Mus musculus Rgs10, Regulator of G-protein signaling 10

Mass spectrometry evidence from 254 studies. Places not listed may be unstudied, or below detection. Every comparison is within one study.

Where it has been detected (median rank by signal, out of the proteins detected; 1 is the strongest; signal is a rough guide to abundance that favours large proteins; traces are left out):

microglia — #69 of 6100 (8 studies, middle half 35 to 140)
cortical GFP-negative cells — #110 of 3900 (2 studies, 65 to 160)
cultured microglia — #350 of 7000 (1 study)
mast cells — #370 of 6600 (1 study)
peritoneal macrophages — #500 of 6800 (1 study)
inhibitory forebrain neurons — #520 of 3800 (1 study)
dorsal root ganglion macrophages — #390 of 1900 (1 study)
spleen T cells — #620 of 3300 (1 study)
MutuDC cells — #990 of 6400 (1 study)
peritoneal mast cells — #880 of 4700 (1 study)
naive CD4+ T cells — #740 of 3100 (3 studies, 480 to 2200)
splenic CD4+ T cells — #560 of 1700 (1 study)
thymus — #1300 of 7800 (3 studies, 1300 to 1800)
osteoclasts — #920 of 3400 (1 study)
CD4+ T cells — #1300 of 6100 (9 studies, middle half 860 to 1300)
spleen — #1500 of 6600 (11 studies, middle half 1100 to 1800)
Hoxb8-derived macrophages — #1400 of 5100 (2 studies, 1100 to 1700)
naive CD8+ T cells — #1300 of 4700 (2 studies, 810 to 1800)
preosteoclasts — #1500 of 5600 (1 study)
large intestine — #1700 of 7300 (1 study)
J774A.1 cells — #1600 of 5900 (1 study)
spinal cord stem cell cultures — #1800 of 7700 (1 study)
RAW264.7 cells — #1500 of 5100 (4 studies, 1000 to 3600)
peritoneal exudate cells — #1500 of 4700 (1 study)
reticulocytes — #1100 of 2500 (1 study)
bone marrow monocytes — #1400 of 4100 (1 study)
bone marrow — #1900 of 7600 (2 studies, 1800 to 2100)
bone marrow-derived macrophages — #1700 of 5100 (11 studies, middle half 1100 to 1900)
spinal cord macrophages — #2200 of 8400 (1 study)
bone marrow-derived macrophages (Mus musculus with Mycobacterium avium) — #1100 of 2100 (1 study)
mammary xenograft tumor (Homo sapiens with Mus musculus) — #2200 of 8100 (1 study)
macrophages — #1800 of 5500 (2 studies, 1600 to 2000)
lymph node T cells — #2100 of 7000 (1 study)
immortalized bone marrow-derived macrophages — #1800 of 5100 (3 studies, 1800 to 2200)
AML cells — #1900 of 5600 (1 study)
Th2 cells — #2200 of 7200 (2 studies, 1400 to 2900)
cortex — #1900 of 5400 (2 studies, 1300 to 2600)
marginal zone B cells — #1800 of 4900 (1 study)
splenic marginal zone B cells — #1800 of 4900 (1 study)
gonadal adipose tissue — #2100 of 6400 (1 study)
BMA3.1A7 cells — #2000 of 5500 (1 study)
intestine — #2400 of 7800 (2 studies, 2400 to 2500)
dorsal root ganglion — #2500 of 7900 (3 studies, 2300 to 2600)
bone marrow inflammatory monocytes — #2300 of 6700 (1 study)
T cells — #2000 of 5100 (4 studies, 1100 to 4100)
stomach — #2500 of 7700 (3 studies, 2100 to 3400)
CD8+ T cells — #2400 of 6700 (10 studies, middle half 1400 to 3400)
blood myeloid cells — #2200 of 6000 (1 study)
preCFU-E bone marrow progenitors — #1900 of 4400 (1 study)
pancreatic ductal adenocarcinoma xenograft (Homo sapiens with Mus musculus) — #1600 of 2800 (1 study)
astrocytes — #2500 of 6800 (2 studies, 1600 to 3300)
gonadal white adipocytes — #2600 of 7600 (1 study)
MII oocytes — #2200 of 5200 (2 studies)
spinal cord — #2300 of 5300 (2 studies, 2000 to 2500)
activated splenocytes — #2200 of 5000 (1 study)
lung — #2500 of 6500 (10 studies, middle half 1800 to 3700)
late 2-cell embryo — #2300 of 5200 (2 studies, 2200 to 2400)
hypothalamus — #2500 of 6200 (6 studies, 1900 to 3900)
splenic red pulp macrophages — #2600 of 6400 (1 study)
dentate gyrus granule cell layer — #2000 of 3700 (1 study)
subcutaneous white adipose tissue — #2600 of 6100 (3 studies, 1900 to 3800)
late 1-cell embryo — #2400 of 5200 (2 studies, 2200 to 2600)
BV-2 cells — #2700 of 6200 (3 studies, 2600 to 3100)
GT1-7 cells — #2100 of 3700 (1 study)
lung fibroblasts — #3000 of 7100 (1 study)
hippocampus — #2700 of 5700 (16 studies, middle half 2300 to 3100)
cerebral cortex — #3000 of 6900 (6 studies, 1900 to 4300)
full-grown oocytes — #2100 of 3400 (1 study)
striatum — #2700 of 5700 (5 studies, 2300 to 3700)
cecum — #2400 of 4200 (1 study)
colon — #3200 of 7500 (5 studies, 2600 to 5200)
immortalized macrophages — #2200 of 3400 (2 studies, 1300 to 3100)
brain — #2900 of 5600 (26 studies, middle half 2100 to 3500)
alveolar macrophages — #2500 of 4000 (1 study)
liver — #3200 of 6500 (6 studies, 2300 to 6900)
right atrium — #2900 of 5500 (1 study)
epididymal white adipose tissue — #3000 of 5500 (4 studies, 2400 to 3700)
brain endothelial cells — #3300 of 6400 (2 studies, 2600 to 4100)
sciatic nerve — #3500 of 6700 (4 studies, 2500 to 4700)
heart — #2900 of 4700 (4 studies, 2400 to 3300)
Th17 cells — #3300 of 6000 (1 study)
femur — #3400 of 6200 (1 study)
left atrium — #3200 of 5500 (1 study)
small intestine — #3300 of 6000 (2 studies, 2400 to 4300)
IMG microglial cells — #3800 of 7700 (2 studies, 3200 to 4400)
retina — #3900 of 7700 (1 study)
leukemia stem cells — #3400 of 6100 (2 studies, 1600 to 5300)
cortical neurons — #3900 of 7700 (2 studies, 3800 to 4000)
pelvis — #3500 of 6100 (1 study)
right ventricle — #3200 of 5100 (1 study)
γδT17 cells — #3600 of 6100 (1 study)
B cells — #4000 of 7500 (1 study)
skeletal muscle — #3800 of 6500 (3 studies, 2300 to 5400)
forearm bone — #3800 of 6400 (1 study)
small cell lung cancer cells — #3600 of 5700 (1 study)
ovary — #3900 of 6900 (2 studies, 3600 to 4300)
diaphragm — #3700 of 6100 (1 study)
neuroblastoma tumor — #4300 of 8200 (2 studies, 2900 to 5700)
NIH-3T3 cells — #3700 of 5800 (2 studies, 3400 to 4000)
cerebellum — #4000 of 6600 (5 studies, 3400 to 4200)
visceral adipose tissue — #4700 of 8700 (1 study)
prefrontal cortex — #3900 of 6200 (3 studies, 3000 to 4100)
proximal colon — #3900 of 5900 (1 study)
distal colon — #3900 of 6000 (1 study)
spleen B cells — #3700 of 5300 (1 study)
ileum — #4000 of 6100 (1 study)
blood progenitor cells — #4600 of 8300 (1 study)
B16-F10 cells — #4400 of 7400 (1 study)
fibroblasts — #4600 of 7900 (1 study)
forebrain — #4500 of 7600 (1 study)
podocytes — #4500 of 7400 (1 study)
thalamus — #5100 of 8800 (1 study)
embryonic fibroblasts — #4800 of 7700 (5 studies, 2400 to 5800)
activated B cells — #4900 of 7800 (2 studies, 4400 to 5300)
hippocampal neurons — #5100 of 8000 (1 study)
kidney — #5400 of 8200 (2 studies, 4100 to 6700)
subcutaneous adipose tissue — #5700 of 8700 (1 study)
primary neurons — #5900 of 9200 (1 study)

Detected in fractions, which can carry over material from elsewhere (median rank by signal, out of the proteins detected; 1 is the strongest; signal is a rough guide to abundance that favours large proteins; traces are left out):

9091 pancreatic cancer cells, culture medium — #190 of 2700 (1 study)
8661 pancreatic cancer cells, culture medium — #220 of 2600 (1 study)
bone marrow-derived macrophages, phagosomes — #500 of 2100 (1 study)
brain microvessels, microvascular fragments — #1100 of 9100 (1 study)
RAW264.7 cells, phagosomes — #670 of 2800 (1 study)
bone marrow, cytoplasm — #1500 of 7300 (1 study)
gonadal white adipocytes, culture medium — #2000 of 6900 (1 study)

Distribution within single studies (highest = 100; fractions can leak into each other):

right atrium 100, left atrium 74, right ventricle 59, left ventricle 33
spleen 100, thymus 67, lung 61
MII oocytes 100, late 1-cell embryo 86, late 2-cell embryo 86, 4-cell embryo 76, down to blastocyst 17
microglia 100, cultured microglia 13, BV-2 cells 1
brain 100, kidney 34, liver 31
brain 100, large intestine 80, subcutaneous white adipose tissue 69, bone marrow 62, down to liver 13
dorsal root ganglion 100, dorsal spinal cord 64, sciatic nerve 42, paw skin 4
tectum 100, olfactory bulb 83, striatum 81, septum 78, down to cerebellum 37

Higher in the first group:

anti-CD40 (40 h) vs naive [B cells purified from lymph nodes of adult C57BL/6 mice]: 2.3x (n=3)
anti-IgM (40 h) vs naive [B cells purified from lymph nodes of adult C57BL/6 mice]: 3.9x (n=3)
anti-IgM + anti-CD40 (40 h) vs naive [B cells purified from lymph nodes of adult C57BL/6 mice]: 2.5x (n=3)
anti-IgM + anti-CD40 + IL-4 (40 h) vs naive [B cells purified from lymph nodes of adult C57BL/6 mice]: 2x (n=3)
anti-IgM + IL-4 (40 h) vs naive [B cells purified from lymph nodes of adult C57BL/6 mice]: 3x (n=3)
high-fat diet vs normal chow diet [interscapular brown adipose tissue of mice]: 1.7x (n=4)
lysolecithin lesion at 7 dpi vs no injection [corpus callosum of mice]: 2.4x (n=4)
lysolecithin lesion at 14 dpi vs no injection [corpus callosum of mice]: 3.7x (n=5)
Foxn1 overexpression vs GFP control, both in normoxia [cultured mouse keratinocytes co-cultured with dermal fibroblasts]: 8.6x
Foxn1 overexpression vs GFP control, both in hypoxia [cultured mouse keratinocytes co-cultured with dermal fibroblasts]: 7.1x
liver-specific Uox knockout vs control [kidney of mice with hepatocyte-specific Uox deletion and control mice]: 2.3x (n=6)
Slc6a6 (TauT) knockout vs wild type [Lin-negative leukemia stem cells sorted from spleens of leukemic mice]: 1.6x (n=5)
CDAHFD vs regular chow [liver of mice]: 1.6x (n=6)
CCl4 vs olive oil control [liver of male C57BL/6 mice]: 1.7x (n=3)
hepatocyte Tsc1 knockout with RagA GTP vs wild type [livers of adult female mice after 24 h fasting]: 1.5x (n=4)
tirapazamine-resistant subline (kept in 5 µM tirapazamine) vs parental line [mouse MH22a hepatoma cells]: 1.7x (n=3)
postnatal day 10 vs day 5 [oocytes isolated from mouse ovaries]: 2.2x (n=6)
cerulein-induced acute pancreatitis vs sham [pancreas of mice]: 2.2x (n=6)
Pkp2 conditional knockout vs control [right ventricle of mice]: 2x (n=5)

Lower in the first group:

trametinib plus nintedanib (3 days) vs untreated [secreted proteins in concentrated culture supernatant of mouse 9091 pancreatic cancer cells]: 2.4x (n=3)
rapamycin vs no rapamycin, both with anti-IgM + anti-CD40 + IL-4 [primary B cells from mouse lymph nodes, activated in culture]: 2.5x (n=3)
TLR9 ligand added vs none, in wild-type B cells stimulated with anti-IgM and anti-CD40 [splenic CD23+ B cells from mice, purified and stimulated in vitro]: 3.8x (n=4)
TLR9 ligand added vs none, in Rock1 knockout B cells stimulated with anti-IgM and anti-CD40 [splenic CD23+ B cells from mice, purified and stimulated in vitro]: 2.7x (n=4)
Compound 27 Elovl1 inhibitor (7 days) vs vehicle [membrane fraction of bone marrow cells from INR leukemic mice co-cultured with bone marrow endothelial cells]: 1.9x (n=3)
LPS (48 h) vs untreated, wild type [bone marrow-derived macrophages from mice]: 2.1x (n=3)
CD3/CD28 activation for 24 h vs non-stimulated, empty vector [primary CD4+ T cells from mice transduced with an empty vector]: 2.4x (n=4)
CD3/CD28 activation for 48 h vs non-stimulated, empty vector [primary CD4+ T cells from mice transduced with an empty vector]: 4.1x (n=4)
CD3/CD28 stimulation for 48 h vs not stimulated, Foxk1 knockout [CD8+ T cells from wild-type mice]: 5.8x (n=4)
CYLD-deficient vs wild-type, day 4 of reprogramming [mouse embryonic fibroblasts and early iPSC colonies during reprogramming with Yamanaka factors]: quantified only in WT day 4 (n=3)
Clpp knockout vs control, both with non-targeting siRNA [immortalized mouse embryonic fibroblasts]: quantified only in control (n=3)
Clpp knockout plus Lonp1 knockdown vs control [immortalized mouse embryonic fibroblasts]: quantified only in control (n=3)
50 nM rapamycin (40 h) vs DMSO in Ctu1 knockout cells [mouse EPP2 pancreatic cancer cells with doxycycline-induced Cas9]: 1.9x (n=5)
50 nM rapamycin (40 h) vs DMSO in Elp3 knockout cells [mouse EPP2 pancreatic cancer cells with doxycycline-induced Cas9]: 1.7x (n=5)
96 h vs 0 h [mouse embryonic stem cell-derived gastruloids]: 2x (n=3)
120 h vs 0 h [mouse embryonic stem cell-derived gastruloids]: quantified only in 0 h (n=3)
LPS (24 h) vs untreated, in wild type cells [immortalized adult-derived mouse microglial (IMG) cells]: 1.5x (n=3)
LPS (24 h) vs untreated, in Kdm5b knockout cells [immortalized adult-derived mouse microglial (IMG) cells]: 1.7x (n=3)
Pam3CSK4 (100 ng/mL, 6 h) vs untreated [immortalized bone-marrow-derived macrophages from mice]: 1.6x (n=3)
Pam3CSK4 priming then transfected Kdo2-lipid A vs untreated [immortalized bone-marrow-derived macrophages from mice]: 1.6x (n=3)
Mycobacterium tuberculosis infection (MOI 5, 24 h) vs uninfected [J774.2 mouse macrophage cells]: 1.6x (n=3)
NPLC0393 vs no NPLC0393, both with CCl4 [liver of male C57BL/6 mice]: 1.3x (n=3)
advanced NASH (fibrotic) vs normal [liver of mice]: 7.5x (n=8)
IgE, IL-4 and IL-33 vs untreated [cultured primary mouse mast cells]: 1.6x (n=4)
osmotic stress (sucrose 450 mosm/L, 24 h) vs control medium, both mock transfected [mouse embryonic fibroblast (MEF) cells]: 2.2x (n=5)
osmotic stress (sucrose 450 mosm/L, 24 h) vs control medium, both Bpgm knockdown [mouse embryonic fibroblast (MEF) cells]: 2.6x (n=5)
APP NL-G-F knock-in vs wild type, 12 months old [CD11b-positive microglia isolated from cerebrum of mice]: 2x (n=3)
24 h activation with anti-CD3/CD28 vs resting, young mice [naive CD4+ T cells purified from spleens of mice]: 2.1x (n=3)
24 h 2D culture of primary hepatocytes vs whole liver [primary hepatocytes isolated from liver of adult male C57BL/6NTac mice and 2D-cultured vs liver of adult male C57BL/6NTac mice]: quantified only in Liver (n=8)
IFN-γ activation vs resting [phagosomes isolated from RAW264.7 mouse macrophages]: 3.6x (n=3)
zileuton vs vehicle gel, both with imiquimod [back skin of adult mice]: 1.7x (n=6)
activated (CD11a-positive) vs control (CD11a-negative) CD4+ T cells, in wild-type mice [flow-sorted splenic CD4+ T cells from Plasmodium chabaudi-infected mice at day 6 of infection]: 3.5x (n=3)
activated (CD11a-positive) vs control (CD11a-negative) CD4+ T cells, in P2rx7 knockout mice [flow-sorted splenic CD4+ T cells from Plasmodium chabaudi-infected mice at day 6 of infection]: 9.5x (n=3)
cold (5 °C) vs thermoneutral (30 °C), 3 weeks [subcutaneous white adipose tissue of male C57BL/6J mice]: 1.6x (n=5)
pathogenic Th2 (TSLP + anti-GITR) vs classical Th2 polarisation, in HDAC1 knockout cells [in vitro polarised CD4+ T cells from spleen and lymph nodes of mice]: 1.9x (n=4)
IL-1β and IL-23 (psoriatic) vs IL-7 alone (homeostatic) [in vitro-expanded IL-17-producing γδ T cells from mouse lymph nodes]: 1.8x (n=12)

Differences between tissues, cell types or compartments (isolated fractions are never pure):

cerebellum vs frontal cortex [Mus musculus]: 1.7x lower (n=8)
GFP-positive interneurons vs GFP-negative cells, both from sham mice [Mus musculus]: 25x lower (n=6)
GFP-positive interneurons vs GFP-negative cells, both sham [Mus musculus]: 19x lower (n=6)
dorsal spinal cord vs dorsal root ganglia [Mus musculus]: 1.6x lower (n=6)
kidney vs brain [Mus musculus]: 3x lower (n=2)
left atrium vs left ventricle [heart tissue of mice]: 2.3x higher (n=3)
liver vs brain [Mus musculus]: 3.3x lower (n=2)
lung vs kidney [Mus musculus]: quantified only in lung (n=3)
lung vs liver, ZT7 [Mus musculus nuclear extract]: 5.7x higher (n=3)
sorted mast cells vs total peritoneal exudate cells [Mus musculus]: 2.1x higher (n=6)
pDC vs cDC2 [Mus musculus]: 2.5x higher (n=4)
preCFU-E vs preMegE, both wild type [Mus musculus]: 2.9x higher (n=3)
TIS vs parental cell lysate [Mus musculus T-cell blasts]: 6.7x higher (n=3)
thymus vs spleen [Mus musculus]: 1.6x lower (n=3)